Danio rerio Large ribosomal subunit protein eL6 (rpl6)

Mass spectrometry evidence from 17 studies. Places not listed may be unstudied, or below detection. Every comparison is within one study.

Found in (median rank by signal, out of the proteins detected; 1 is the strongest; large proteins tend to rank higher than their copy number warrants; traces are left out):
- endothelial cells	#69 of 2000 (1 study)
- PAC2 cells	#200 of 6400 (1 study)
- larval trunk	#210 of 5700 (1 study)
- liver	#150 of 3000 (2 studies, 98 to 200)
- larva	#120 of 1300 (1 study)
- gut	#91 of 480 (1 study)
- embryo	#160 of 1500 (3 studies, 100 to 200)
- ventricle	#470 of 5000 (1 study)
- eye	#390 of 2700 (1 study)
- atrium	#550 of 5300 (1 study)
- sperm	#690 of 4700 (1 study)
- heart	#430 of 1200 (1 study)
- gastrointestinal tract	#640 of 1700 (1 study)
- testis	#530 of 1100 (1 study)

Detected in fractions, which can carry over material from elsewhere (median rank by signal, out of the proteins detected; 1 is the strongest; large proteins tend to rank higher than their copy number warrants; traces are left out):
- lens, cortex	#320 of 1600 (1 study)

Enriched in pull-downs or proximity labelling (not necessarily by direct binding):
- fully decellularized vs native whole ventricles — ventricles of adult zebrafish hearts — quantified only in fully decellularized (n=3)

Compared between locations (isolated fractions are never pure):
- lens nucleus vs lens cortex — lens of adult wild-type AB zebrafish — 1.7-fold lower (n=3)